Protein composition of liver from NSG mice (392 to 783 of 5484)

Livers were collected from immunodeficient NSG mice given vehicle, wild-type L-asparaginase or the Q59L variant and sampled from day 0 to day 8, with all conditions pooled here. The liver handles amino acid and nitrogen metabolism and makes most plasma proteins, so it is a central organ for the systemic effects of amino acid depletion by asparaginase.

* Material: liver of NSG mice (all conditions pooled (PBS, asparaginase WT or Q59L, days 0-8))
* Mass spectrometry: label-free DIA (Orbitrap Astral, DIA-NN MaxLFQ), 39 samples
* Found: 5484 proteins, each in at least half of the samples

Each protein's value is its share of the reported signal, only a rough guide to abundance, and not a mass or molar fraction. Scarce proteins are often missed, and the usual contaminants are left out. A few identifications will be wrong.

| rank | gene | share (%) | seen in |
| --- | --- | --- | --- |
| 392 | Txnl1 | 0.049 | 39/39 |
| 393 | Eif4b | 0.049 | 39/39 |
| 394 | Rpl35 | 0.049 | 39/39 |
| 395 | Lap3 | 0.049 | 39/39 |
| 396 | Cald1 | 0.049 | 39/39 |
| 397 | Lmna | 0.049 | 39/39 |
| 398 | Ces1c | 0.049 | 39/39 |
| 399 | Mthfd1 | 0.049 | 39/39 |
| 400 | Sptan1 | 0.049 | 39/39 |
| 401 | Eif3j1/Eif3j2 | 0.049 | 39/39 |
| 402 | Apoe | 0.048 | 39/39 |
| 403 | Dnajc3 | 0.048 | 39/39 |
| 404 | Akr1c13 | 0.047 | 39/39 |
| 405 | Tgm2 | 0.047 | 39/39 |
| 406 | Hmgcl | 0.047 | 39/39 |
| 407 | Nme2 | 0.047 | 39/39 |
| 408 | Rdx | 0.047 | 39/39 |
| 409 | Aass | 0.047 | 39/39 |
| 410 | Aldh8a1 | 0.047 | 39/39 |
| 411 | Galm | 0.047 | 39/39 |
| 412 | Snd1 | 0.046 | 39/39 |
| 413 | Rps4x | 0.046 | 39/39 |
| 414 | Psma6 | 0.046 | 39/39 |
| 415 | Agmat | 0.046 | 39/39 |
| 416 | Rpl27 | 0.046 | 39/39 |
| 417 | Gpt | 0.046 | 39/39 |
| 418 | Pipox | 0.046 | 39/39 |
| 419 | Glyctk | 0.045 | 39/39 |
| 420 | Hibch | 0.045 | 39/39 |
| 421 | Rpl3 | 0.045 | 39/39 |
| 422 | Shmt1 | 0.045 | 39/39 |
| 423 | Cryz | 0.045 | 39/39 |
| 424 | Rps23 | 0.045 | 39/39 |
| 425 | Dlat | 0.045 | 39/39 |
| 426 | Rpl5 | 0.044 | 39/39 |
| 427 | Eci1 | 0.044 | 39/39 |
| 428 | Ces2a | 0.044 | 39/39 |
| 429 | Ca1 | 0.044 | 39/39 |
| 430 | Got1 | 0.044 | 39/39 |
| 431 | Gchfr | 0.044 | 39/39 |
| 432 | Hnrnpc | 0.044 | 39/39 |
| 433 | Mydgf | 0.043 | 39/39 |
| 434 | Chchd2 | 0.043 | 39/39 |
| 435 | Gstk1 | 0.043 | 39/39 |
| 436 | Slc25a1 | 0.043 | 39/39 |
| 437 | Cyp27a1 | 0.043 | 39/39 |
| 438 | Adi1 | 0.043 | 39/39 |
| 439 | Gsto1 | 0.043 | 39/39 |
| 440 | Rps19 | 0.042 | 39/39 |
| 441 | Cyp2d26 | 0.042 | 39/39 |
| 442 | Chdh | 0.042 | 39/39 |
| 443 | Rpl8 | 0.042 | 39/39 |
| 444 | Rpl15 | 0.042 | 39/39 |
| 445 | Atp5pb | 0.042 | 39/39 |
| 446 | Cmpk1 | 0.042 | 39/39 |
| 447 | Vtn | 0.042 | 39/39 |
| 448 | Cltc | 0.041 | 39/39 |
| 449 | Rpl26 | 0.041 | 39/39 |
| 450 | Eef1g | 0.041 | 39/39 |
| 451 | Eif5a | 0.041 | 39/39 |
| 452 | Atp5mg | 0.041 | 39/39 |
| 453 | Gpi | 0.041 | 39/39 |
| 454 | Arpc4 | 0.04 | 39/39 |
| 455 | Upb1 | 0.04 | 39/39 |
| 456 | Rps6 | 0.04 | 39/39 |
| 457 | Fgb | 0.04 | 39/39 |
| 458 | Cndp2 | 0.04 | 39/39 |
| 459 | Rpl10a | 0.04 | 39/39 |
| 460 | Psmb7 | 0.04 | 39/39 |
| 461 | Hdgf | 0.039 | 39/39 |
| 462 | Khsrp | 0.039 | 39/39 |
| 463 | Pa2g4 | 0.039 | 39/39 |
| 464 | Phyh | 0.039 | 39/39 |
| 465 | Ddc | 0.039 | 39/39 |
| 466 | Cnpy2 | 0.039 | 39/39 |
| 467 | Idh2 | 0.039 | 39/39 |
| 468 | Tpp1 | 0.039 | 39/39 |
| 469 | Lrrc59 | 0.039 | 39/39 |
| 470 | Cyp2d22 | 0.039 | 39/39 |
| 471 | Serbp1 | 0.039 | 39/39 |
| 472 | Pabpc1 | 0.038 | 39/39 |
| 473 | Asgr1 | 0.038 | 39/39 |
| 474 | Lypla1 | 0.038 | 39/39 |
| 475 | Gatd3 | 0.038 | 39/39 |
| 476 | Hnrnpu | 0.038 | 39/39 |
| 477 | Fgg | 0.038 | 39/39 |
| 478 | Ndufs8 | 0.038 | 39/39 |
| 479 | Tpmt | 0.038 | 39/39 |
| 480 | Capza2 | 0.038 | 39/39 |
| 481 | Acp1 | 0.037 | 39/39 |
| 482 | Uba1 | 0.037 | 39/39 |
| 483 | Ctsz | 0.037 | 39/39 |
| 484 | Cacna1s | 0.037 | 33/39 |
| 485 | Shmt2 | 0.037 | 39/39 |
| 486 | Ube2l3 | 0.037 | 39/39 |
| 487 | Snrnp70 | 0.037 | 39/39 |
| 488 | Hsd17b8 | 0.037 | 39/39 |
| 489 | Fbl | 0.036 | 39/39 |
| 490 | Lin7c | 0.036 | 39/39 |
| 491 | Ndufs1 | 0.036 | 39/39 |
| 492 | Ndufb10 | 0.036 | 39/39 |
| 493 | Clybl | 0.036 | 39/39 |
| 494 | Hoga1 | 0.036 | 39/39 |
| 495 | Dhrs4 | 0.036 | 39/39 |
| 496 | Aldh3a2 | 0.036 | 39/39 |
| 497 | Ddost | 0.036 | 39/39 |
| 498 | Nit2 | 0.036 | 39/39 |
| 499 | Ethe1 | 0.036 | 39/39 |
| 500 | Iqgap2 | 0.036 | 39/39 |
| 501 | Cct2 | 0.035 | 39/39 |
| 502 | Myl9 | 0.035 | 39/39 |
| 503 | Ube2n | 0.035 | 39/39 |
| 504 | Slc27a2 | 0.035 | 39/39 |
| 505 | Hdhd3 | 0.035 | 39/39 |
| 506 | Carhsp1 | 0.035 | 39/39 |
| 507 | Oat | 0.035 | 39/39 |
| 508 | Hnrnpm | 0.035 | 39/39 |
| 509 | Dstn | 0.035 | 39/39 |
| 510 | Rpn1 | 0.035 | 39/39 |
| 511 | Erp29 | 0.035 | 39/39 |
| 512 | Rnh1 | 0.034 | 39/39 |
| 513 | Mix23 | 0.034 | 39/39 |
| 514 | Myh9 | 0.034 | 39/39 |
| 515 | Srsf3 | 0.034 | 39/39 |
| 516 | Eif5 | 0.034 | 39/39 |
| 517 | Nsfl1c | 0.034 | 39/39 |
| 518 | H1-2 | 0.034 | 39/39 |
| 519 | Bicd1 | 0.034 | 33/39 |
| 520 | Usp5 | 0.034 | 39/39 |
| 521 | Eif1 | 0.034 | 39/39 |
| 522 | Txndc5 | 0.034 | 39/39 |
| 523 | Mmut | 0.034 | 39/39 |
| 524 | Akr1c19 | 0.034 | 39/39 |
| 525 | Cmbl | 0.034 | 39/39 |
| 526 | Sorbs2 | 0.034 | 39/39 |
| 527 | Ttr | 0.034 | 39/39 |
| 528 | Glrx3 | 0.034 | 39/39 |
| 529 | Ptbp1 | 0.034 | 39/39 |
| 530 | Maob | 0.034 | 39/39 |
| 531 | Eci2 | 0.034 | 39/39 |
| 532 | Gbe1 | 0.034 | 39/39 |
| 533 | Agxt2 | 0.034 | 39/39 |
| 534 | Ugt1a9 | 0.033 | 39/39 |
| 535 | Psmb4 | 0.033 | 39/39 |
| 536 | Atp1a1 | 0.033 | 39/39 |
| 537 | Mvp | 0.033 | 39/39 |
| 538 | Pter | 0.033 | 39/39 |
| 539 | Lonp1 | 0.033 | 39/39 |
| 540 | Sh3bgrl | 0.033 | 39/39 |
| 541 | Fdps | 0.033 | 39/39 |
| 542 | Agl | 0.033 | 39/39 |
| 543 | Aspdh | 0.033 | 39/39 |
| 544 | Acly | 0.033 | 39/39 |
| 545 | Pecr | 0.033 | 39/39 |
| 546 | Cyp1a2 | 0.033 | 39/39 |
| 547 | Sult2a8 | 0.032 | 39/39 |
| 548 | Pgam1 | 0.032 | 39/39 |
| 549 | Fus | 0.032 | 39/39 |
| 550 | Pcyt2 | 0.032 | 39/39 |
| 551 | Psmc4 | 0.032 | 39/39 |
| 552 | Pcbp2 | 0.032 | 39/39 |
| 553 | Ndufa8 | 0.032 | 39/39 |
| 554 | Ndufa9 | 0.032 | 39/39 |
| 555 | Asb6 | 0.032 | 39/39 |
| 556 | Nadk2 | 0.032 | 39/39 |
| 557 | Aars1 | 0.032 | 39/39 |
| 558 | Ahsg | 0.032 | 39/39 |
| 559 | Psmb1 | 0.031 | 39/39 |
| 560 | Coasy | 0.031 | 39/39 |
| 561 | Coq8a | 0.031 | 39/39 |
| 562 | Vdac1 | 0.031 | 39/39 |
| 563 | Slc25a11 | 0.031 | 39/39 |
| 564 | Glrx | 0.031 | 39/39 |
| 565 | Ap1b1 | 0.031 | 39/39 |
| 566 | Cct6a | 0.031 | 39/39 |
| 567 | Immt | 0.031 | 39/39 |
| 568 | Fn1 | 0.031 | 39/39 |
| 569 | Ces2c | 0.031 | 39/39 |
| 570 | Cbr1 | 0.031 | 39/39 |
| 571 | Sult1a1 | 0.031 | 39/39 |
| 572 | Msn | 0.031 | 39/39 |
| 573 | Pdhb | 0.03 | 39/39 |
| 574 | Pccb | 0.03 | 39/39 |
| 575 | Tf | 0.03 | 39/39 |
| 576 | Nudc | 0.03 | 39/39 |
| 577 | Nipsnap1 | 0.03 | 39/39 |
| 578 | Erh | 0.03 | 39/39 |
| 579 | Acsm5 | 0.03 | 39/39 |
| 580 | Hrg | 0.03 | 39/39 |
| 581 | Isoc2a | 0.03 | 38/39 |
| 582 | Bckdhb | 0.03 | 39/39 |
| 583 | Abcd3 | 0.03 | 39/39 |
| 584 | Trim28 | 0.03 | 39/39 |
| 585 | Tfg | 0.03 | 39/39 |
| 586 | Cyp2c70 | 0.03 | 39/39 |
| 587 | Fam136a | 0.03 | 39/39 |
| 588 | Ddi2 | 0.03 | 39/39 |
| 589 | Caprin1 | 0.03 | 39/39 |
| 590 | Ewsr1 | 0.03 | 39/39 |
| 591 | Btf3 | 0.03 | 39/39 |
| 592 | Eif4a2 | 0.03 | 39/39 |
| 593 | Sfpq | 0.03 | 39/39 |
| 594 | Macroh2a1 | 0.03 | 39/39 |
| 595 | Pbld1 | 0.029 | 39/39 |
| 596 | Dnaja2 | 0.029 | 39/39 |
| 597 | Ndrg2 | 0.029 | 39/39 |
| 598 | Pnpo | 0.029 | 39/39 |
| 599 | Psma1 | 0.029 | 39/39 |
| 600 | Azgp1 | 0.029 | 39/39 |
| 601 | Dpp7 | 0.029 | 39/39 |
| 602 | Cpox | 0.029 | 39/39 |
| 603 | Calu | 0.029 | 39/39 |
| 604 | Kmo | 0.029 | 39/39 |
| 605 | Echdc2 | 0.029 | 39/39 |
| 606 | Psmc2 | 0.029 | 39/39 |
| 607 | Cstb | 0.029 | 39/39 |
| 608 | Hsd3b3 | 0.029 | 39/39 |
| 609 | Eif3g | 0.029 | 39/39 |
| 610 | Ugt2b36 | 0.028 | 39/39 |
| 611 | Rab1a | 0.028 | 39/39 |
| 612 | Psmc3 | 0.028 | 39/39 |
| 613 | Pnp | 0.028 | 39/39 |
| 614 | Acy1 | 0.028 | 39/39 |
| 615 | Dars1 | 0.028 | 39/39 |
| 616 | Gstt2 | 0.028 | 39/39 |
| 617 | Idi1 | 0.028 | 39/39 |
| 618 | Cyp7b1 | 0.028 | 39/39 |
| 619 | Bsg | 0.028 | 39/39 |
| 620 | Galk1 | 0.028 | 39/39 |
| 621 | Eif2s2 | 0.028 | 39/39 |
| 622 | Dnaja3 | 0.028 | 39/39 |
| 623 | Eef1b | 0.028 | 39/39 |
| 624 | Gphn | 0.028 | 39/39 |
| 625 | Lmnb2 | 0.028 | 39/39 |
| 626 | Cyp4a12a | 0.028 | 39/39 |
| 627 | Rab35 | 0.027 | 39/39 |
| 628 | Adh4 | 0.027 | 39/39 |
| 629 | Adh5 | 0.027 | 39/39 |
| 630 | Suox | 0.027 | 39/39 |
| 631 | Ndufab1 | 0.027 | 39/39 |
| 632 | Eif4h | 0.027 | 39/39 |
| 633 | Cope | 0.027 | 39/39 |
| 634 | Nfu1 | 0.027 | 39/39 |
| 635 | Pls3 | 0.027 | 39/39 |
| 636 | Arpc2 | 0.027 | 39/39 |
| 637 | Hspa4 | 0.027 | 39/39 |
| 638 | Mtarc2 | 0.027 | 39/39 |
| 639 | Ganab | 0.027 | 39/39 |
| 640 | Nsdhl | 0.027 | 39/39 |
| 641 | Vdac2 | 0.027 | 39/39 |
| 642 | Por | 0.027 | 39/39 |
| 643 | Anxa7 | 0.027 | 39/39 |
| 644 | Ssr4 | 0.027 | 39/39 |
| 645 | Dcxr | 0.027 | 39/39 |
| 646 | Spr | 0.027 | 39/39 |
| 647 | Pcca | 0.027 | 39/39 |
| 648 | Psma3 | 0.026 | 39/39 |
| 649 | Anxa4 | 0.026 | 39/39 |
| 650 | Clu | 0.026 | 39/39 |
| 651 | Bag3 | 0.026 | 39/39 |
| 652 | Sec31a | 0.026 | 39/39 |
| 653 | Ppp2cb | 0.026 | 39/39 |
| 654 | Qprt | 0.026 | 39/39 |
| 655 | Rpn2 | 0.026 | 39/39 |
| 656 | Tubb5 | 0.026 | 39/39 |
| 657 | Snx2 | 0.026 | 39/39 |
| 658 | Tmsb4x | 0.026 | 39/39 |
| 659 | Actn1 | 0.026 | 39/39 |
| 660 | Uqcr10 | 0.026 | 39/39 |
| 661 | Rpl36 | 0.026 | 39/39 |
| 662 | Lamp2 | 0.026 | 39/39 |
| 663 | Cyc1 | 0.026 | 39/39 |
| 664 | Nnt | 0.026 | 39/39 |
| 665 | Hal | 0.025 | 39/39 |
| 666 | Aadac | 0.025 | 39/39 |
| 667 | Rpl30 | 0.025 | 39/39 |
| 668 | Rab11b | 0.025 | 39/39 |
| 669 | H2-Q10 | 0.025 | 39/39 |
| 670 | Ndufs6 | 0.025 | 39/39 |
| 671 | Eif6 | 0.025 | 39/39 |
| 672 | Hnrnph1 | 0.025 | 39/39 |
| 673 | Znf207 | 0.025 | 39/39 |
| 674 | Itih4 | 0.025 | 39/39 |
| 675 | Fahd1 | 0.025 | 39/39 |
| 676 | Tmpo | 0.025 | 39/39 |
| 677 | Ndufv3 | 0.025 | 39/39 |
| 678 | Copa | 0.025 | 39/39 |
| 679 | Tars1 | 0.025 | 39/39 |
| 680 | Dnajb11 | 0.025 | 39/39 |
| 681 | Ehhadh | 0.025 | 39/39 |
| 682 | Pdlim5 | 0.025 | 39/39 |
| 683 | Ca5a | 0.025 | 39/39 |
| 684 | Ndufs2 | 0.025 | 39/39 |
| 685 | Ndufb8 | 0.025 | 39/39 |
| 686 | Ddah1 | 0.025 | 39/39 |
| 687 | Aldh1b1 | 0.025 | 39/39 |
| 688 | Hsd3b5 | 0.025 | 39/39 |
| 689 | Akr7a2 | 0.025 | 39/39 |
| 690 | Acad11 | 0.025 | 39/39 |
| 691 | Rbmx | 0.025 | 39/39 |
| 692 | Ugt1a1 | 0.024 | 39/39 |
| 693 | Psmc5 | 0.024 | 39/39 |
| 694 | Syncrip | 0.024 | 39/39 |
| 695 | Abat | 0.024 | 39/39 |
| 696 | Echdc3 | 0.024 | 39/39 |
| 697 | Klc4 | 0.024 | 39/39 |
| 698 | Dhdh | 0.024 | 39/39 |
| 699 | Glod4 | 0.024 | 39/39 |
| 700 | Pdha1 | 0.024 | 39/39 |
| 701 | Sec14l4 | 0.024 | 39/39 |
| 702 | Hnrnpf | 0.024 | 39/39 |
| 703 | Mccc2 | 0.024 | 39/39 |
| 704 | Ranbp1 | 0.024 | 39/39 |
| 705 | Bola1 | 0.024 | 39/39 |
| 706 | Mettl26 | 0.024 | 39/39 |
| 707 | Eif2s1 | 0.024 | 39/39 |
| 708 | Lmnb1 | 0.024 | 39/39 |
| 709 | Adgrg4 | 0.024 | 39/39 |
| 710 | Dpyd | 0.024 | 39/39 |
| 711 | Clta | 0.023 | 39/39 |
| 712 | Slc2a2 | 0.023 | 39/39 |
| 713 | Pdxk | 0.023 | 39/39 |
| 714 | Nampt | 0.023 | 39/39 |
| 715 | Dguok | 0.023 | 26/39 |
| 716 | Pdia5 | 0.023 | 39/39 |
| 717 | Ndufb5 | 0.023 | 39/39 |
| 718 | Psmd9 | 0.023 | 39/39 |
| 719 | Ftl1 | 0.023 | 39/39 |
| 720 | Map4 | 0.023 | 39/39 |
| 721 | Vdac3 | 0.023 | 39/39 |
| 722 | Sec11a | 0.023 | 39/39 |
| 723 | Mtatp8 | 0.023 | 39/39 |
| 724 | Cct3 | 0.023 | 39/39 |
| 725 | Acsl6 | 0.023 | 28/39 |
| 726 | Acot13 | 0.023 | 39/39 |
| 727 | Decr2 | 0.023 | 39/39 |
| 728 | Wdr1 | 0.023 | 39/39 |
| 729 | Sars1 | 0.023 | 39/39 |
| 730 | Gm4952 | 0.023 | 39/39 |
| 731 | Cisd1 | 0.023 | 39/39 |
| 732 | Srsf7 | 0.023 | 39/39 |
| 733 | Ndufa13 | 0.023 | 39/39 |
| 734 | Nans | 0.023 | 39/39 |
| 735 | Orm1 | 0.023 | 39/39 |
| 736 | Actr3 | 0.023 | 39/39 |
| 737 | Tmt1b | 0.023 | 39/39 |
| 738 | Ccs | 0.022 | 39/39 |
| 739 | Eprs1 | 0.022 | 39/39 |
| 740 | Gsta4 | 0.022 | 39/39 |
| 741 | Gnb1 | 0.022 | 39/39 |
| 742 | Dhrs1 | 0.022 | 39/39 |
| 743 | Endog | 0.022 | 39/39 |
| 744 | Mbl2 | 0.022 | 39/39 |
| 745 | Psmb5 | 0.022 | 39/39 |
| 746 | Prkar2a | 0.022 | 39/39 |
| 747 | Hprt1 | 0.022 | 39/39 |
| 748 | H6pd | 0.022 | 39/39 |
| 749 | Pm20d1 | 0.022 | 39/39 |
| 750 | Ube2v2 | 0.022 | 39/39 |
| 751 | Ogdh | 0.022 | 39/39 |
| 752 | Copz1 | 0.022 | 39/39 |
| 753 | Arhgdia | 0.022 | 39/39 |
| 754 | Nat8f2 | 0.022 | 39/39 |
| 755 | Pdlim1 | 0.022 | 39/39 |
| 756 | Phyhd1 | 0.022 | 39/39 |
| 757 | Tmt1a | 0.022 | 39/39 |
| 758 | Tcp1 | 0.022 | 39/39 |
| 759 | Sptbn2 | 0.022 | 39/39 |
| 760 | Arf4 | 0.021 | 39/39 |
| 761 | Gk | 0.021 | 39/39 |
| 762 | Afmid | 0.021 | 39/39 |
| 763 | Ugt2a3 | 0.021 | 39/39 |
| 764 | Cbr4 | 0.021 | 39/39 |
| 765 | Rpl10 | 0.021 | 39/39 |
| 766 | Canx | 0.021 | 39/39 |
| 767 | Vcl | 0.021 | 39/39 |
| 768 | Eif3b | 0.021 | 39/39 |
| 769 | Pgd | 0.021 | 39/39 |
| 770 | Mtdh | 0.021 | 39/39 |
| 771 | Marcks | 0.021 | 39/39 |
| 772 | Ndufb3 | 0.021 | 39/39 |
| 773 | Aldh5a1 | 0.021 | 39/39 |
| 774 | Psmd11 | 0.021 | 39/39 |
| 775 | Trap1 | 0.021 | 39/39 |
| 776 | Vps35 | 0.021 | 39/39 |
| 777 | Iigp1 | 0.021 | 39/39 |
| 778 | Txn2 | 0.021 | 39/39 |
| 779 | Agxt | 0.021 | 39/39 |
| 780 | Aimp1 | 0.021 | 39/39 |
| 781 | Ctnnal1 | 0.021 | 30/39 |
| 782 | Copb2 | 0.021 | 39/39 |
| 783 | Tpm4 | 0.021 | 39/39 |